# ywqF (UDP-glucose 6-dehydrogenase YwqF), Bacillus subtilis [P96718]

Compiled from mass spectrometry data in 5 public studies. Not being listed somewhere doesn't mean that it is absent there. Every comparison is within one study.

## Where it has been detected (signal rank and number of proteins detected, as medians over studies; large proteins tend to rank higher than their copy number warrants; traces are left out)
- cultured cells  #950 of 1700 (4 studies, 790 to 1300)
- pellicle biofilm  #1500 of 2500 (1 study)

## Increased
- 3% ethanol (60 min) vs untreated, in rsbRA/rsbS stop-codon strain — Bacillus subtilis PY79 cells with stop codons in rsbRA and rsbS and deletion of other stressosome components — 1.7-fold (n=3)
- 20 h vs 8 h of biofilm growth — pellicle biofilm of Bacillus subtilis NCIB 3610 — 1.9-fold (n=3)
- 32 h vs 8 h of biofilm growth — pellicle biofilm of Bacillus subtilis NCIB 3610 — 2.2-fold (n=3)